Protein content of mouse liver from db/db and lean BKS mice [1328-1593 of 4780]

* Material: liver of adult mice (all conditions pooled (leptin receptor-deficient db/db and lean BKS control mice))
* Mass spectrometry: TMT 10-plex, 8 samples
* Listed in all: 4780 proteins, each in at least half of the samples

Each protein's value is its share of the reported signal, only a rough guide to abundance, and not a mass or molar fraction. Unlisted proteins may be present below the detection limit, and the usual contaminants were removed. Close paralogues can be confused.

1328. Supt5h Transcription elongation factor SPT5 | 0.022%
1329. Spcs2 Signal peptidase complex subunit 2 | 0.022%
1330. Rad23b UV excision repair protein RAD23 homolog B | 0.022%
1331. Gclm Glutamate--cysteine ligase regulatory subunit | 0.022%
1332. RTRAF RNA transcription, translation and transport factor protein | 0.022%
1333. Rps20 Small ribosomal subunit protein uS10 | 0.022%
1334. Snx9 Sorting nexin-9 | 0.022%
1335. Arf5 ADP-ribosylation factor 5 | 0.022%
1336. Stxbp3 Syntaxin-binding protein 3 | 0.022%
1337. Hcfc1 Host cell factor 1 | 0.022%
1338. Asgr1 Asialoglycoprotein receptor 1 | 0.022%
1339. Gcsh Glycine cleavage system H protein, mitochondrial | 0.022%
1340. Pfas Phosphoribosylformylglycinamidine synthase | 0.022%
1341. Vac14 Protein VAC14 homolog | 0.022%
1342. Farp2 FERM, ARHGEF and pleckstrin domain-containing protein 2 | 0.022%
1343. Ppil1 Peptidyl-prolyl cis-trans isomerase-like 1 | 0.022%
1344. Plcg1 1-phosphatidylinositol 4,5-bisphosphate phosphodiesterase gamma-1 | 0.022%
1345. Slk STE20-like serine/threonine-protein kinase | 0.022%
1346. Hmbs Porphobilinogen deaminase | 0.022%
1347. Dnajb11 DnaJ homolog subfamily B member 11 | 0.022%
1348. Gpd1l Glycerol-3-phosphate dehydrogenase 1-like protein | 0.021%
1349. Serpina1a/Serpina1c Alpha-1-antitrypsin 1-1 | 0.021%
1350. Rpl36a Large ribosomal subunit protein eL42 | 0.021%
1351. Chd4 Chromodomain-helicase-DNA-binding protein 4 | 0.021%
1352. Rbp1 Retinol-binding protein 1 | 0.021%
1353. Caprin1 Caprin-1 | 0.021%
1354. H2-K1 H-2 class I histocompatibility antigen, K-D alpha chain | 0.021%
1355. Sirt2 NAD-dependent protein deacetylase sirtuin-2 | 0.021%
1356. Xrcc6 X-ray repair cross-complementing protein 6 | 0.021%
1357. Sae1 SUMO-activating enzyme subunit 1 | 0.021%
1358. Uqcrb Cytochrome b-c1 complex subunit 7 | 0.021%
1359. Uchl3 Ubiquitin carboxyl-terminal hydrolase isozyme L3 | 0.021%
1360. Mrpl39 Large ribosomal subunit protein mL39 | 0.021%
1361. Tmed10 Transmembrane emp24 domain-containing protein 10 | 0.021%
1362. Impa1 Inositol monophosphatase 1 | 0.021%
1363. Rab2a Ras-related protein Rab-2A | 0.021%
1364. Hebp1 Heme-binding protein 1 | 0.021%
1365. Pcyox1 Prenylcysteine oxidase 1 | 0.021%
1366. Anxa3 Annexin A3 | 0.021%
1367. Washc4 WASH complex subunit 4 | 0.021%
1368. Nsfl1c NSFL1 cofactor p47 | 0.021%
1369. Hoga1 4-hydroxy-2-oxoglutarate aldolase, mitochondrial | 0.021%
1370. Ndufa12 NADH dehydrogenase [ubiquinone] 1 alpha subcomplex subunit 12 | 0.021%
1371. Pdlim5 PDZ and LIM domain protein 5 | 0.021%
1372. Plvap Plasmalemma vesicle-associated protein | 0.021%
1373. Mrps9 Small ribosomal subunit protein uS9m | 0.021%
1374. Ndufs7 NADH dehydrogenase [ubiquinone] iron-sulfur protein 7, mitochondrial | 0.021%
1375. Gchfr GTP cyclohydrolase 1 feedback regulatory protein | 0.021%
1376. Psmd4 26S proteasome non-ATPase regulatory subunit 4 | 0.021%
1377. Rai14 Ankycorbin | 0.021%
1378. Aldh16a1 Aldehyde dehydrogenase family 16 member A1 | 0.021%
1379. Acox3 Peroxisomal acyl-coenzyme A oxidase 3 | 0.021%
1380. Ddx21 Nucleolar RNA helicase 2 | 0.021%
1381. Dsg2 Desmoglein-2 | 0.021%
1382. Itga1 Integrin alpha-1 | 0.021%
1383. Nat8f1 N-acetyltransferase 8F1 | 0.021%
1384. Psmb3 Proteasome subunit beta type-3 | 0.021%
1385. Eml2 Echinoderm microtubule-associated protein-like 2 | 0.021%
1386. Urah 5-hydroxyisourate hydrolase | 0.021%
1387. Dhrs4 Dehydrogenase/reductase SDR family member 4 | 0.021%
1388. Ears2 Nondiscriminating glutamyl-tRNA synthetase EARS2, mitochondrial | 0.021%
1389. Nck1 SH2/SH3 adapter protein Nck1 | 0.021%
1390. Mon2 Protein MON2 homolog | 0.021%
1391. Ilk Scaffold protein ILK | 0.021%
1392. Hprt1 Hypoxanthine-guanine phosphoribosyltransferase | 0.021%
1393. Isoc1 Isochorismatase domain-containing protein 1 | 0.021%
1394. Urod Uroporphyrinogen decarboxylase | 0.021%
1395. Cmas N-acylneuraminate cytidylyltransferase | 0.021%
1396. Lrpap1 Alpha-2-macroglobulin receptor-associated protein | 0.021%
1397. Acsf3 Malonate--CoA ligase ACSF3, mitochondrial | 0.021%
1398. Sorbs3 Vinexin | 0.021%
1399. Nags N-acetylglutamate synthase, mitochondrial | 0.021%
1400. Coro1b Coronin-1B | 0.021%
1401. Agpat3 1-acyl-sn-glycerol-3-phosphate acyltransferase gamma | 0.021%
1402. Smu1 WD40 repeat-containing protein SMU1 | 0.021%
1403. Gsdmd Gasdermin-D | 0.021%
1404. Itih1 Inter-alpha-trypsin inhibitor heavy chain H1 | 0.021%
1405. Hnrnpa0 Heterogeneous nuclear ribonucleoprotein A0 | 0.021%
1406. Vat1 Synaptic vesicle membrane protein VAT-1 homolog | 0.021%
1407. Sepsecs O-phosphoseryl-tRNA(Sec) selenium transferase | 0.021%
1408. Tbcel Tubulin-specific chaperone cofactor E-like protein | 0.021%
1409. Mtco2 Cytochrome c oxidase subunit 2 | 0.021%
1410. Rdh14 Retinol dehydrogenase 14 | 0.021%
1411. Cutc Copper homeostasis protein cutC homolog | 0.021%
1412. Ndufa6 NADH dehydrogenase [ubiquinone] 1 alpha subcomplex subunit 6 | 0.021%
1413. Gpcpd1 Glycerophosphocholine phosphodiesterase GPCPD1 | 0.021%
1414. Ndufs5 NADH dehydrogenase [ubiquinone] iron-sulfur protein 5 | 0.021%
1415. Sec22b Vesicle-trafficking protein SEC22b | 0.021%
1416. Cenpv Centromere protein V | 0.021%
1417. Drg1 Developmentally-regulated GTP-binding protein 1 | 0.021%
1418. Mcu Calcium uniporter protein, mitochondrial | 0.021%
1419. Timm9 Mitochondrial import inner membrane translocase subunit Tim9 | 0.021%
1420. Cstb Cystatin-B | 0.021%
1421. Ndufs6 NADH dehydrogenase [ubiquinone] iron-sulfur protein 6, mitochondrial | 0.02%
1422. Asah1 Acid ceramidase | 0.02%
1423. Pds5a Sister chromatid cohesion protein PDS5 homolog A | 0.02%
1424. Prdx4 Peroxiredoxin-4 | 0.02%
1425. Slc25a46 Mitochondrial outer membrane protein SLC25A46 | 0.02%
1426. Mtrex Exosome RNA helicase MTR4 | 0.02%
1427. Faah Fatty-acid amide hydrolase 1 | 0.02%
1428. Tjp2 Tight junction protein 2 | 0.02%
1429. Scpep1 Retinoid-inducible serine carboxypeptidase | 0.02%
1430. Clpb Mitochondrial disaggregase | 0.02%
1431. Inpp1 Inositol polyphosphate 1-phosphatase | 0.02%
1432. Ergic1 Endoplasmic reticulum-Golgi intermediate compartment protein 1 | 0.02%
1433. Ipo7 Importin-7 | 0.02%
1434. Elac2 Zinc phosphodiesterase ELAC protein 2 | 0.02%
1435. Nans N-acetylneuraminate-9-phosphate synthase | 0.02%
1436. Eif4b Eukaryotic translation initiation factor 4B | 0.02%
1437. Kdsr 3-ketodihydrosphingosine reductase | 0.02%
1438. Gps1 COP9 signalosome complex subunit 1 | 0.02%
1439. Ube2k Ubiquitin-conjugating enzyme E2 K | 0.02%
1440. Faf2 FAS-associated factor 2 | 0.02%
1441. Atl3 Atlastin-3 | 0.02%
1442. Ctsz Cathepsin Z | 0.02%
1443. Eif3g Eukaryotic translation initiation factor 3 subunit G | 0.02%
1444. Txn Thioredoxin | 0.02%
1445. Akap1 A-kinase anchor protein 1, mitochondrial | 0.02%
1446. Pctp Phosphatidylcholine transfer protein | 0.02%
1447. Magt1 Dolichyl-diphosphooligosaccharide--protein glycosyltransferase subunit MAGT1 | 0.02%
1448. Manba Beta-mannosidase | 0.02%
1449. Scrn2 Secernin-2 | 0.02%
1450. Gimap4 GTPase IMAP family member 4 | 0.02%
1451. Lss Lanosterol synthase | 0.02%
1452. Gstt2 Glutathione S-transferase theta-2 | 0.02%
1453. Scly Selenocysteine lyase | 0.02%
1454. Rps18 Small ribosomal subunit protein uS13 | 0.02%
1455. Pon1 Serum paraoxonase/arylesterase 1 | 0.02%
1456. Ppm1g Protein phosphatase 1G | 0.02%
1457. G6pdx Glucose-6-phosphate 1-dehydrogenase X | 0.02%
1458. Pdxdc1 Pyridoxal-dependent decarboxylase domain-containing protein 1 | 0.02%
1459. Atxn10 Ataxin-10 | 0.02%
1460. Atp5pf ATP synthase peripheral stalk subunit F6, mitochondrial | 0.02%
1461. Tmt1b Thiol S-methyltransferase TMT1B | 0.02%
1462. Ankrd17 Ankyrin repeat domain-containing protein 17 | 0.02%
1463. Ppif Peptidyl-prolyl cis-trans isomerase F, mitochondrial | 0.02%
1464. Eif3f Eukaryotic translation initiation factor 3 subunit F | 0.02%
1465. Map2k1 Dual specificity mitogen-activated protein kinase kinase 1 | 0.02%
1466. Pals2 Protein PALS2 | 0.02%
1467. Sart3 Spliceosome associated factor 3, U4/U6 recycling protein | 0.02%
1468. Hccs Holocytochrome c-type synthase | 0.02%
1469. Pnpla8 Calcium-independent phospholipase A2-gamma | 0.02%
1470. Pafah2 Platelet-activating factor acetylhydrolase 2, cytoplasmic | 0.02%
1471. Npepl1 Probable aminopeptidase NPEPL1 | 0.02%
1472. Hook3 Protein Hook homolog 3 | 0.02%
1473. Myl6 Myosin light polypeptide 6 | 0.02%
1474. Helz2 3'-5' exoribonuclease HELZ2 | 0.02%
1475. Washc5 WASH complex subunit 5 | 0.02%
1476. Mecr Enoyl-[acyl-carrier-protein] reductase, mitochondrial | 0.02%
1477. Ca5a Carbonic anhydrase 5A, mitochondrial | 0.02%
1478. Otub1 Ubiquitin thioesterase OTUB1 | 0.02%
1479. Sec62 Translocation protein SEC62 | 0.02%
1480. Ogt UDP-N-acetylglucosamine--peptide N-acetylglucosaminyltransferase 110 kDa subunit | 0.02%
1481. Tpd52l2 Tumor protein D54 | 0.02%
1482. Map2k2 Dual specificity mitogen-activated protein kinase kinase 2 | 0.02%
1483. Selenoo Protein adenylyltransferase SelO, mitochondrial | 0.02%
1484. Rpl24 Large ribosomal subunit protein eL24 | 0.02%
1485. Parva Alpha-parvin | 0.019%
1486. Gart Trifunctional purine biosynthetic protein adenosine-3 | 0.019%
1487. Mrpl37 Large ribosomal subunit protein mL37 | 0.019%
1488. Bche Cholinesterase | 0.019%
1489. Rpl11 Large ribosomal subunit protein uL5 | 0.019%
1490. Dennd5b DENN domain-containing protein 5B | 0.019%
1491. Metap2 Methionine aminopeptidase 2 | 0.019%
1492. Psmb6 Proteasome subunit beta type-6 | 0.019%
1493. Adss2 Adenylosuccinate synthetase isozyme 2 | 0.019%
1494. Myg1 MYG1 exonuclease | 0.019%
1495. Ctsc Dipeptidyl peptidase 1 | 0.019%
1496. Mybbp1a Myb-binding protein 1A | 0.019%
1497. Ptprf Receptor-type tyrosine-protein phosphatase F | 0.019%
1498. Sbf1 Myotubularin-related protein 5 | 0.019%
1499. Lgals1 Galectin-1 | 0.019%
1500. Hbs1l HBS1-like protein | 0.019%
1501. Cox5b Cytochrome c oxidase subunit 5B, mitochondrial | 0.019%
1502. Cd36 Platelet glycoprotein 4 | 0.019%
1503. Golga4 Golgin subfamily A member 4 | 0.019%
1504. Pfkl ATP-dependent 6-phosphofructokinase, liver type | 0.019%
1505. Gamt Guanidinoacetate N-methyltransferase | 0.019%
1506. Ykt6 Synaptobrevin homolog YKT6 | 0.019%
1507. Mib1 E3 ubiquitin-protein ligase MIB1 | 0.019%
1508. Prkaa2 5'-AMP-activated protein kinase catalytic subunit alpha-2 | 0.019%
1509. Eef1b Elongation factor 1-beta | 0.019%
1510. Abcb10 ATP-binding cassette sub-family B member 10, mitochondrial | 0.019%
1511. Nedd4 E3 ubiquitin-protein ligase NEDD4 | 0.019%
1512. Rpl37a Large ribosomal subunit protein eL43 | 0.019%
1513. Creld2 Protein disulfide isomerase Creld2 | 0.019%
1514. Lactb2 Endoribonuclease LACTB2 | 0.019%
1515. Rab6a/Rab6b Ras-related protein Rab-6A | 0.019%
1516. Steap3 Metalloreductase STEAP3 | 0.019%
1517. Ywhag 14-3-3 protein gamma | 0.019%
1518. Adss1 Adenylosuccinate synthetase isozyme 1 | 0.019%
1519. Rtn4ip1 NAD(P)H oxidoreductase RTN4IP1, mitochondrial | 0.019%
1520. Dcps m7GpppX diphosphatase | 0.019%
1521. Strn Striatin | 0.019%
1522. Psmd14 26S proteasome non-ATPase regulatory subunit 14 | 0.019%
1523. Lrba Lipopolysaccharide-responsive and beige-like anchor protein | 0.019%
1524. Rpl26 Large ribosomal subunit protein uL24 | 0.019%
1525. Exoc5 Exocyst complex component 5 | 0.019%
1526. Mospd2 Motile sperm domain-containing protein 2 | 0.019%
1527. Umps Uridine 5'-monophosphate synthase | 0.019%
1528. Cops5 COP9 signalosome complex subunit 5 | 0.019%
1529. Chp1 Calcineurin B homologous protein 1 | 0.019%
1530. Elavl1 ELAV-like protein 1 | 0.019%
1531. Smim12 Small integral membrane protein 12 | 0.019%
1532. Bzw2 eIF5-mimic protein 1 | 0.019%
1533. Psmd9 26S proteasome non-ATPase regulatory subunit 9 | 0.019%
1534. Entpd1 Ectonucleoside triphosphate diphosphohydrolase 1 | 0.019%
1535. Rpl18a Large ribosomal subunit protein eL20 | 0.019%
1536. Tnks1bp1 182 kDa tankyrase-1-binding protein | 0.019%
1537. Hook2 Protein Hook homolog 2 | 0.019%
1538. Serpina3n Serine protease inhibitor A3N | 0.019%
1539. Lyn Tyrosine-protein kinase Lyn | 0.019%
1540. Rad23a UV excision repair protein RAD23 homolog A | 0.019%
1541. Supt6h Transcription elongation factor SPT6 | 0.019%
1542. Gnb1 Guanine nucleotide-binding protein G(I)/G(S)/G(T) subunit beta-1 | 0.019%
1543. Gfm2 Ribosome-releasing factor 2, mitochondrial | 0.019%
1544. Ndufb5 NADH dehydrogenase [ubiquinone] 1 beta subcomplex subunit 5, mitochondrial | 0.019%
1545. Tpmt Thiopurine S-methyltransferase | 0.019%
1546. Bccip BRCA2 and CDKN1A-interacting protein | 0.019%
1547. Apip Methylthioribulose-1-phosphate dehydratase | 0.019%
1548. Nsdhl Sterol-4-alpha-carboxylate 3-dehydrogenase, decarboxylating | 0.019%
1549. Nlrx1 NLR family member X1 | 0.019%
1550. Tnpo1 Transportin-1 | 0.019%
1551. Igbp1 Immunoglobulin-binding protein 1 | 0.019%
1552. Atp6v1c1 V-type proton ATPase subunit C 1 | 0.019%
1553. Thbs1 Thrombospondin-1 | 0.019%
1554. Fkbp2 Peptidyl-prolyl cis-trans isomerase FKBP2 | 0.019%
1555. Vps36 Vacuolar protein-sorting-associated protein 36 | 0.019%
1556. Gale UDP-glucose 4-epimerase | 0.019%
1557. Mrpl41 Large ribosomal subunit protein mL41 | 0.019%
1558. Ctnnd1 Catenin delta-1 | 0.019%
1559. Ca1 Carbonic anhydrase 1 | 0.019%
1560. Abcf2 ATP-binding cassette sub-family F member 2 | 0.019%
1561. Ndufaf4 NADH dehydrogenase [ubiquinone] 1 alpha subcomplex assembly factor 4 | 0.019%
1562. Slc26a1 Sulfate anion transporter 1 | 0.018%
1563. Preb Guanine nucleotide-exchange factor SEC12 | 0.018%
1564. Ccdc93 Coiled-coil domain-containing protein 93 | 0.018%
1565. Aarsd1 Alanyl-tRNA editing protein Aarsd1 | 0.018%
1566. Icam1 Intercellular adhesion molecule 1 | 0.018%
1567. Cask Peripheral plasma membrane protein CASK | 0.018%
1568. Mrpl46 Large ribosomal subunit protein mL46 | 0.018%
1569. Cyp4f14 Leukotriene-B4 omega-hydroxylase 3 | 0.018%
1570. Bpnt2 Golgi-resident adenosine 3',5'-bisphosphate 3'-phosphatase | 0.018%
1571. Acnat1 Acyl-coenzyme A amino acid N-acyltransferase 1 | 0.018%
1572. Agmat Guanidino acid hydrolase, mitochondrial | 0.018%
1573. Celf1 CUGBP Elav-like family member 1 | 0.018%
1574. Mrps23 Small ribosomal subunit protein mS23 | 0.018%
1575. Timm10 Mitochondrial import inner membrane translocase subunit Tim10 | 0.018%
1576. Bcs1l Mitochondrial chaperone BCS1 | 0.018%
1577. Sri Sorcin | 0.018%
1578. Ppip5k2 Inositol hexakisphosphate and diphosphoinositol-pentakisphosphate kinase 2 | 0.018%
1579. Mup3 Major urinary protein 3 | 0.018%
1580. Prxl2a Peroxiredoxin-like 2A | 0.018%
1581. Ndufb8 NADH dehydrogenase [ubiquinone] 1 beta subcomplex subunit 8, mitochondrial | 0.018%
1582. Sugct Succinyl-CoA:glutarate CoA-transferase | 0.018%
1583. Rbmx RNA-binding motif protein, X chromosome | 0.018%
1584. Rnf114 E3 ubiquitin-protein ligase RNF114 | 0.018%
1585. Vamp7 Vesicle-associated membrane protein 7 | 0.018%
1586. Slc25a21 Mitochondrial 2-oxodicarboxylate carrier | 0.018%
1587. Txlna Alpha-taxilin | 0.018%
1588. Paip1 Polyadenylate-binding protein-interacting protein 1 | 0.018%
1589. Rbm22 Pre-mRNA-splicing factor RBM22 | 0.018%
1590. Thrap3 Thyroid hormone receptor-associated protein 3 | 0.018%
1591. Csnk2a2 Casein kinase II subunit alpha' | 0.018%
1592. Fkbp3 Peptidyl-prolyl cis-trans isomerase FKBP3 | 0.018%
1593. Serping1 Plasma protease C1 inhibitor | 0.018%